USP13 Ubiquitin carboxyl-terminal hydrolase 13 in Homo sapiens (entries 1 to 200 of 400)

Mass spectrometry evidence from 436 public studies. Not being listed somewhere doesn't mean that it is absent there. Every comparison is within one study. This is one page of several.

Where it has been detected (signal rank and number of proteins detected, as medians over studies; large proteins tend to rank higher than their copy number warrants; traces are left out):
- OCI-Ly1 cells; no. 880 of 7900 (1 study)
- RC-K8 cells; no. 920 of 7800 (1 study)
- T-REx-293 cells; no. 1500 of 8900 (1 study)
- HFFF-TERT fibroblasts (Homo sapiens with human cytomegalovirus); no. 1200 of 5800 (1 study)
- 1BR3-hTERT cells; no. 1400 of 7400 (1 study)
- LM2 cells; no. 1500 of 7400 (1 study)
- SaOS-2 cells; no. 1500 of 7000 (1 study)
- soleus muscle; no. 1400 of 4700 (2 studies, 1300 to 1400)
- RPTEC/TERT1 cells; no. 1300 of 4000 (1 study)
- JJN-3 cells; no. 1900 of 8400 (1 study)
- NALM-6 cells; no. 1800 of 8100 (1 study)
- melanoma cells; no. 1800 of 7400 (1 study)
- CHP-212 cells; no. 930 of 1900 (1 study)
- HMC3 cells; no. 2000 of 8200 (1 study)
- A2780 cells; no. 1900 of 7600 (2 studies, 1300 to 2600)
- Ewing sarcoma cells; no. 1900 of 7300 (1 study)
- skeletal muscle; no. 1400 of 4200 (5 studies, 390 to 2500)
- embryoid bodies; no. 2200 of 9500 (1 study)
- interventricular septum; no. 1700 of 5400 (1 study)
- iPSC-derived astrocytes; no. 1900 of 6900 (3 studies, 1600 to 4400)
- Merkel cell carcinoma xenograft tumor (Homo sapiens with Mus musculus); no. 2600 of 11000 (1 study)
- osteosarcoma cells; no. 2100 of 7100 (1 study)
- peripheral blood leukemia cells; no. 1900 of 5600 (1 study)
- MFM223 and MDA-MB-231 cells; no. 2100 of 6900 (1 study)
- Hs 578T cells; no. 1900 of 5500 (1 study)
- hTERT RPE-1 cells; no. 2300 of 7800 (2 studies, 1800 to 2700)
- mammary epithelial and breast cancer cell lines; no. 1700 of 4300 (1 study)
- EGI-1 cells; no. 2000 of 5800 (1 study)
- Ramos cells; no. 2000 of 5500 (4 studies, 1600 to 2400)
- prostate cancer cells; no. 2700 of 9600 (1 study)
- occipital cortex; no. 1700 of 3800 (1 study)
- cerebellum; no. 1700 of 3900 (1 study)
- skeletal muscle fibers; no. 1300 of 2300 (2 studies, 1300 to 1400)
- renal proximal tubular epithelial cells (Homo sapiens with BK polyomavirus); no. 2500 of 7500 (1 study)
- 1321N1 cells; no. 3000 of 11000 (1 study)
- U937 cells; no. 2500 of 7300 (1 study)
- NCI-H929 cells; no. 2700 of 8500 (1 study)
- renal proximal tubular epithelial cells; no. 2600 of 7500 (1 study)
- HLE-B3 cells; no. 2000 of 4600 (1 study)
- iPSC-derived cardiomyocytes; no. 2300 of 6100 (6 studies, 1400 to 3800)
- bone marrow mesenchymal stem cells; no. 2500 of 7100 (1 study)
- MCF7 and T47D cells; no. 2600 of 7400 (1 study)
- HT-1080 cells; no. 2800 of 8500 (2 studies, 2700 to 2900)
- HL-60 cells; no. 2300 of 5600 (2 studies, 2000 to 2600)
- pancreatic stellate cells; no. 2000 of 4200 (1 study)
- GSC456 glioblastoma stem cells; no. 2600 of 7000 (1 study)
- BJ-5ta cells; no. 2600 of 6400 (1 study)
- medulloblastoma tumor; no. 2900 of 8300 (1 study)
- parietal cortex; no. 2000 of 3700 (1 study)
- SW1463 cells; no. 3000 of 8600 (1 study)
- endometrium; no. 2000 of 4000 (1 study)
- lymphoma cell lines; no. 3100 of 9100 (1 study)
- cardiac organoids; no. 2400 of 5200 (2 studies, 2200 to 2500)
- D283 Med cells; no. 3200 of 9600 (1 study)
- UM-UC-3 cells; no. 2400 of 5200 (1 study)
- AC16 cells; no. 2700 of 6500 (2 studies, 2000 to 3300)
- HFFF-TERT fibroblasts (Homo sapiens with Vaccinia virus); no. 2800 of 6900 (2 studies, 2300 to 3300)
- breast; no. 2900 of 7300 (1 study)
- fibroblasts (Homo sapiens with Murine respirovirus); no. 2900 of 7300 (1 study)
- HFFF-TERT fibroblasts; no. 2800 of 6900 (2 studies, 2200 to 3400)
- granulosa cells; no. 2300 of 4600 (3 studies, 1600 to 2800)
- heart left ventricle; no. 2800 of 6800 (2 studies, 2400 to 3200)
- cultured breast cell line; no. 2800 of 6900 (1 study)
- giant cell tumor of bone cells; no. 2900 of 7000 (1 study)
- SEM cells; no. 3100 of 8100 (1 study)
- LOUCY cells; no. 2100 of 3600 (1 study)
- TIG-3 cells; no. 2800 of 6700 (1 study)
- medulloblastoma; no. 3100 of 7700 (2 studies, 2900 to 3200)
- Ewing sarcoma xenograft tumors (Homo sapiens with Mus musculus); no. 2600 of 5600 (1 study)
- urothelial cells; no. 3100 of 7500 (1 study)
- dermal microvascular endothelial cells; no. 2900 of 6700 (2 studies, 1700 to 4100)
- pancreas; no. 2800 of 6200 (1 study)
- WaGa cells (Homo sapiens with Merkel cell polyomavirus); no. 2300 of 4200 (1 study)
- 143B cells; no. 2400 of 4500 (1 study)
- A673 cells; no. 2900 of 6300 (1 study)
- HK-2 cells (Homo sapiens with Severe acute respiratory syndrome coronavirus 2); no. 2400 of 4300 (1 study)
- KARPAS-45 cells; no. 2100 of 3400 (1 study)
- fibroblasts; no. 3100 of 7300 (3 studies, 2900 to 4700)
- osteoblasts; no. 3100 of 7100 (1 study)
- MRC-5 cells; no. 2800 of 5900 (1 study)
- TEX cells; no. 3100 of 6800 (1 study)
- cancer cell lines; no. 3100 of 6900 (2 studies, 3000 to 3200)
- MRC-5 cells (Homo sapiens with Simian adenovirus Y25 with Severe acute respiratory syndrome coronavirus 2); no. 2900 of 5900 (1 study)
- urothelial cells (Homo sapiens with BK polyomavirus); no. 3300 of 7500 (1 study)
- MIA PaCa-2 cells; no. 3100 of 6800 (5 studies, 2200 to 3800)
- CHME3 cells; no. 2300 of 3800 (1 study)
- KM12L4a cells; no. 2800 of 5600 (1 study)
- left ventricle; no. 2800 of 5600 (4 studies, 2300 to 4800)
- U2OS cells; no. 3200 of 7000 (10 studies, middle half 3100 to 3900)
- COR-L24 cells; no. 3500 of 8500 (1 study)
- LUHMES cells; no. 2600 of 4700 (2 studies, 1800 to 3500)
- GAMG cells; no. 3200 of 7000 (2 studies, 3000 to 3500)
- Caki-2 cells; no. 2200 of 3300 (1 study)
- Caki-1 cells; no. 2300 of 3400 (1 study)
- KBM-7 cells; no. 3400 of 7500 (1 study)
- T47D cells; no. 3000 of 5600 (5 studies, 2300 to 3100)
- adrenal gland; no. 3300 of 6900 (2 studies, 2900 to 3700)
- HEK293 Flp-In cells; no. 3600 of 8400 (1 study)
- MOLT-4 cells; no. 3000 of 5600 (2 studies, 2300 to 3600)
- KMS-34 cells; no. 2700 of 4700 (1 study)
- NCI-H1568 cells; no. 3400 of 7200 (1 study)
- HEK293T cells (Homo sapiens with Severe acute respiratory syndrome coronavirus 2); no. 2900 of 5200 (1 study)
- Ishikawa cells; no. 3300 of 6800 (1 study)
- SH-SY5Y cells; no. 3700 of 8400 (9 studies, middle half 2900 to 4300)
- HCT-15 cells; no. 3000 of 5400 (1 study)
- MCF-7 cells; no. 3400 of 7200 (15 studies, middle half 2700 to 3900)
- HAP1 cells; no. 3400 of 7100 (10 studies, middle half 2700 to 3600)
- lung tumor; no. 3400 of 6800 (2 studies, 2500 to 4200)
- pancreatic cancer cells; no. 3400 of 7000 (2 studies, 2900 to 3900)
- SK-N-BE(2)-C cells; no. 2800 of 4700 (1 study)
- MEL202 R625G-DEG cells; no. 3600 of 7900 (1 study)
- MM.1S cells; no. 3400 of 6800 (5 studies, 1800 to 3900)
- colon cancer cells; no. 3200 of 6100 (1 study)
- K029A cells; no. 3200 of 6300 (1 study)
- OPM-2 cells; no. 3700 of 8100 (1 study)
- BE(2)-C cells; no. 3500 of 7400 (1 study)
- Caco-2 cells; no. 3500 of 7100 (2 studies, 3300 to 3600)
- QBI-293 cells; no. 3400 of 7000 (1 study)
- Jurkat cells; no. 3400 of 6800 (11 studies, middle half 2500 to 3600)
- NT2-D1 cells; no. 2900 of 4800 (1 study)
- bladder cancer cell lines; no. 2900 of 4900 (1 study)
- HEK293 cells; no. 3500 of 7100 (24 studies, middle half 2900 to 4100)
- AML cells; no. 3300 of 6200 (2 studies, 2800 to 3800)
- Caco-2 cells (Homo sapiens with Severe acute respiratory syndrome coronavirus 2); no. 3600 of 7400 (1 study)
- HEK293T cells; no. 3500 of 7000 (22 studies, middle half 2600 to 4300)
- OCI-AML2 cells; no. 3000 of 5200 (2 studies, 2500 to 3600)
- SUM159PT cells; no. 3400 of 6400 (3 studies, 3000 to 3400)
- LP-1 cells; no. 3800 of 8100 (1 study)
- neuroblastoma cells; no. 2600 of 3800 (1 study)
- H441 cells; no. 3800 of 7700 (2 studies, 3600 to 3900)
- glioma stem cells; no. 4000 of 8500 (2 studies, 3500 to 4400)
- BT-20 cells; no. 3900 of 8100 (1 study)
- Flp-In T-REx 293 cells; no. 3900 of 8300 (1 study)
- PSN1 cells; no. 4100 of 8900 (1 study)
- H1299 cells; no. 3800 of 7500 (2 studies, 2800 to 4700)
- HepG2 cells; no. 3800 of 7700 (9 studies, middle half 3500 to 4000)
- BT-549 cells; no. 3600 of 7000 (3 studies, 2700 to 3900)
- HCT116 cells; no. 3700 of 7300 (12 studies, middle half 3500 to 4500)
- induced pluripotent stem cells; no. 3900 of 7800 (11 studies, middle half 3600 to 4300)
- SU.86.86 cells; no. 3900 of 7900 (1 study)
- midbrain organoids; no. 3500 of 6300 (1 study)
- MNT-1 cells; no. 3400 of 5800 (2 studies, 2000 to 4700)
- OECM-1 cells; no. 3600 of 6700 (1 study)
- diffuse intrinsic pontine glioma cells; no. 2800 of 4100 (1 study)
- OV81.2 cells; no. 3800 of 7200 (1 study)
- T cells; no. 3000 of 4400 (1 study)
- iPSC-derived cardioids; no. 3000 of 4600 (1 study)
- iPSC-derived neurons; no. 4000 of 8200 (2 studies, 3100 to 4900)
- MDA-MB-231 cells; no. 3600 of 6400 (13 studies, middle half 2500 to 4200)
- THP-1 cells; no. 3500 of 6100 (8 studies, middle half 2800 to 3900)
- A549 cells (Homo sapiens with Simian adenovirus Y25 with Severe acute respiratory syndrome coronavirus 2); no. 3600 of 6400 (1 study)
- embryonic stem cells; no. 4300 of 9000 (3 studies, 4100 to 4800)
- 22Rv1 cells; no. 3800 of 7000 (2 studies, 3700 to 3900)
- lung microvascular endothelial cells; no. 3100 of 4600 (1 study)
- fibroblasts (Homo sapiens with Human betaherpesvirus 5); no. 3800 of 6900 (1 study)
- mammary xenograft tumor (Homo sapiens with Mus musculus); no. 4100 of 8100 (1 study)
- Calu-3 cells (Homo sapiens with Severe acute respiratory syndrome coronavirus 2); no. 3900 of 7400 (3 studies, 3600 to 4400)
- induced neurons; no. 4100 of 8100 (2 studies, 2900 to 5300)
- SK-MEL-2 cells; no. 3700 of 6600 (1 study)
- Huh7 cells (Homo sapiens with MERS coronavirus); no. 3800 of 6900 (1 study)
- T-ALL cells; no. 4000 of 7500 (1 study)
- SK-BR-3 cells; no. 3400 of 5600 (1 study)
- T24 cells; no. 4000 of 7700 (2 studies, 3600 to 4500)
- Huh7 cells (Homo sapiens with Severe acute respiratory syndrome coronavirus 2); no. 4000 of 7600 (1 study)
- SK-MEL-28 cells; no. 4800 of 11000 (1 study)
- Mast97 cells; no. 4300 of 8700 (1 study)
- HT-29 cells; no. 4300 of 8600 (2 studies, 2900 to 5600)
- pancreatic neuroendocrine neoplasm; no. 3900 of 7000 (1 study)
- 293T cells (Homo sapiens with Severe acute respiratory syndrome coronavirus 2); no. 4000 of 7600 (1 study)
- SNU-423 cells; no. 3800 of 6600 (1 study)
- cancer-associated fibroblasts; no. 3800 of 6700 (2 studies, 3000 to 4700)
- BLM cells; no. 4100 of 7700 (1 study)
- 293T cells; no. 4100 of 7600 (1 study)
- A375 cells; no. 4200 of 8000 (5 studies, 2900 to 5300)
- A-498 cells; no. 4000 of 7400 (1 study)
- Calu-3 cells; no. 4000 of 7400 (2 studies, 3800 to 4300)
- SW480 cells; no. 4000 of 7400 (6 studies, 3300 to 4800)
- iPSC-derived macrophages; no. 4000 of 7200 (2 studies, 3300 to 4600)
- LNCaP cells; no. 3700 of 6300 (5 studies, 2600 to 4900)
- KYSE-270 cells; no. 4300 of 8300 (1 study)
- RPE1 cells; no. 3400 of 5100 (2 studies, 2800 to 3900)
- LS180 cells; no. 4900 of 11000 (1 study)
- glioblastoma cells; no. 4400 of 8700 (2 studies, 3800 to 5000)
- DLD-1 cells; no. 4500 of 8900 (3 studies, 1600 to 4500)
- mesenchymal stem cells; no. 4000 of 6900 (2 studies, 3700 to 4200)
- MDA-MB-231-LM2 cells; no. 3600 of 5600 (1 study)
- iPS cells; no. 4000 of 7100 (2 studies, 3000 to 5100)
- AMO-1 cells; no. 3500 of 5300 (1 study)
- cholangiocytes; no. 4100 of 7500 (1 study)
- Burkitt lymphoma tumor; no. 3300 of 4900 (1 study)
- SK-MEL-147 cells; no. 4300 of 8000 (1 study)
- iPSC-derived neuronal cells; no. 4200 of 7600 (1 study)
- HUVEC-CS cells; no. 3700 of 5900 (1 study)
- Huh7 cells; no. 4200 of 7600 (7 studies, 3100 to 5900)
- SK-N-BE(2) cells; no. 4000 of 6800 (2 studies, 3900 to 4000)
- HCCLM3 cells; no. 3700 of 5800 (1 study)
- BT-474 cells; no. 3800 of 6100 (3 studies, 2700 to 4900)
- neural stem cells; no. 4500 of 8400 (2 studies, 4400 to 4600)
- LPS141 cells; no. 4000 of 6600 (1 study)
- MelJuSo cells; no. 4000 of 6700 (1 study)